Title: 4-Methyl-2-oxovaleric acid

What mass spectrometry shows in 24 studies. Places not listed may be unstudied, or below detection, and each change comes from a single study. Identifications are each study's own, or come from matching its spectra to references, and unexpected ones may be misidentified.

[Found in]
blood serum (Homo sapiens)	5 studies
blood plasma (Homo sapiens)	2 studies
urine (Homo sapiens)	2 studies
heart (Mus musculus)	2 studies
cultured cells (Bacillus subtilis)	1 study
keratinocytes (Homo sapiens)	1 study
melanoma cells (Homo sapiens)	1 study
fibroblasts (Homo sapiens)	1 study
intestinal lumen (Homo sapiens)	1 study
stool (Homo sapiens)	1 study
HEK293T cells (Homo sapiens)	1 study
left ventricle (Homo sapiens)	1 study
right atrium (Homo sapiens)	1 study
right ventricle (Homo sapiens)	1 study
MDA-MB-231 cells (Homo sapiens)	1 study
PC-3 cells (Homo sapiens)	1 study
urine (Mus musculus)	1 study
urine (Mus musculus with Clostridium sporogenes)	1 study
dorsal root ganglion (Mus musculus)	1 study
liver (Mus musculus)	1 study
kidney (Mus musculus)	1 study
spleen (Mus musculus)	1 study
MPNST cell lines (Mus musculus)	1 study
cerebrospinal fluid (Rattus norvegicus)	1 study
blood plasma (Sorex araneus)	1 study
blood plasma (Tamiasciurus hudsonicus)	1 study

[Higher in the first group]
heart of symptomatic mice; CHCHD10 S59L/+ knock-in vs wild type: 3.6-fold (n=12)

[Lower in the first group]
Bacillus subtilis mneP mneS mutant cells grown in LB; 0.15 mM MnCl2 vs untreated: 8.9-fold (n=3)
Bacillus subtilis yqgC sodA double mutant cells grown in LB; 0.15 mM MnCl2 vs untreated: 9.7-fold (n=3)
Bacillus subtilis yqgC sodA double mutant cells grown in LB vs Bacillus subtilis CU1065 cells grown in LB; yqgC sodA mutant vs wild type, both with 0.15 mM MnCl2: 5.3-fold (n=3)
Bacillus subtilis CU1065 cells grown in LB; 0.15 mM MnCl2 for 60 min vs untreated, mneP mneS deletion: 4.1-fold (n=3)
Bacillus subtilis CU1065 cells grown in LB; 0.15 mM MnCl2 for 60 min vs untreated, sodA deletion: 1.6-fold (n=3)
Bacillus subtilis CU1065 cells grown in LB; 0.15 mM MnCl2 for 60 min vs untreated, yqgC sodA deletion: 4.7-fold (n=3)